Title: PPP1CC – Serine/threonine-protein phosphatase, Cavia porcellus [H0V629]

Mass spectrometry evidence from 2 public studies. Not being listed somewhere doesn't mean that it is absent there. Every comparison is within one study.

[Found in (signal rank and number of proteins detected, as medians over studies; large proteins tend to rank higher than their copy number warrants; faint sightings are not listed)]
- sclera — rank 1500 of 6100 (1 study)
- cochlea — rank 720 of 1300 (1 study)
- choroid — rank 3100 of 6700 (1 study)
- retina — rank 3700 of 6600 (1 study)